Fjoh_0266 (Phosphohexomutase), Flavobacterium johnsoniae [A5FNC2]

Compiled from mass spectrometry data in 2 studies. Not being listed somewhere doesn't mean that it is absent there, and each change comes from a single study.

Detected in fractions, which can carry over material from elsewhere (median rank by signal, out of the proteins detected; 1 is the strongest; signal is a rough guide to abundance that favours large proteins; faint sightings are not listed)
- cultured cells, culture medium; rank 220 of 1200 (1 study)
- cultured cells, soluble fraction; rank 420 of 2400 (1 study)

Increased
- outer membrane fraction of Flavobacterium johnsoniae UW101 grown in CYE medium | lolB1 deletion vs wild type | 1.5-fold (n=5)